== bag2 (BCL2-associated athanogene 2) in Danio rerio [B8A454] ==

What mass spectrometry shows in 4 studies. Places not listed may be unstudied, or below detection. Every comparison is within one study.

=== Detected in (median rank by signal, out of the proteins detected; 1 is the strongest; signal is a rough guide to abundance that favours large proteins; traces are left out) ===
liver: no. 1200 of 5200 (1 study)
larval trunk: no. 2200 of 5700 (1 study)
ventricle: no. 2300 of 5000 (1 study)
embryo: no. 3500 of 7700 (1 study)
atrium: no. 3000 of 5300 (1 study)